OSJNBa0029H02.21 (OSJNBa0029H02.21 protein), Oryza sativa

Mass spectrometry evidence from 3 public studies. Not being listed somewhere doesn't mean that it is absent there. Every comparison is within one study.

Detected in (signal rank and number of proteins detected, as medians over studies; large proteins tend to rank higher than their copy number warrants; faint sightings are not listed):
• cultured cells  rank 190 of 1900 (1 study)
• leaf  rank 3700 of 10000 (1 study)

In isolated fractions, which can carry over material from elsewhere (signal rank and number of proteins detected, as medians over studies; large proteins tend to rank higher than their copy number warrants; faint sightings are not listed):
• mature grain, starch granules  rank 94 of 1200 (1 study)